## Zymomonas mobilis ZMO0989 Heat shock protein Hsp20

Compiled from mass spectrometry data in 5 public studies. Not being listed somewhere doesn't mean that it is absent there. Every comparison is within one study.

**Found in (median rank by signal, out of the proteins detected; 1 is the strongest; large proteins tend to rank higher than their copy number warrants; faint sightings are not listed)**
* cultured cells	#710 of 1500 (5 studies, 470 to 780)

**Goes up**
* oxygen exposure for 30 min vs anaerobic time zero — Zymomonas mobilis ZM4 cultures in minimal glucose medium — 1.8× (n=3)
* sucrose-adapted growth vs glucose growth — cell pellets of Zymomonas mobilis ZM4 expressing Caulobacter crescentus glycosyl hydrolase GH3 — 1.6× (n=3)
* cellobiose-adapted growth vs glucose growth — extracellular fraction (culture supernatant) of Zymomonas mobilis ZM4 expressing Caulobacter crescentus glycosyl hydrolase GH3 — 1.6× (n=3)
* sucrose-adapted growth vs glucose growth — extracellular fraction (culture supernatant) of Zymomonas mobilis ZM4 expressing Caulobacter crescentus glycosyl hydrolase GH3 — 1.6× (n=3)
* 25% hydrolysate vs minimal medium — Zymomonas mobilis ZM4 cultures grown anaerobically — 1.9× (n=3)
* 50% hydrolysate vs minimal medium — Zymomonas mobilis ZM4 cultures grown anaerobically — 3.4× (n=3)
* 100% hydrolysate vs minimal medium — Zymomonas mobilis ZM4 cultures grown anaerobically — 3.5× (n=3)
* 0.8 M ethanol vs untreated minimal medium — Zymomonas mobilis ZM4 cultures grown anaerobically — 1.7× (n=3); this study has 2 more such comparisons

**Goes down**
* minimal vs rich medium, anaerobic, growth phase — Zymomonas mobilis ZM4 cells grown in minimal medium with glucose vs Zymomonas mobilis ZM4 cells grown in rich medium with glucose — 1.9× (n=3)
* minimal vs rich medium, anaerobic, stationary phase — Zymomonas mobilis ZM4 cells grown in minimal medium with glucose vs Zymomonas mobilis ZM4 cells grown in rich medium with glucose — 2.9× (n=3)
* ammonium-limited shift to N2 fixation (2 h) vs ammonium-replete control at 2 h — anaerobic minimal-medium cultures of Zymomonas mobilis ZM4 grown on glucose — 1.6× (n=2)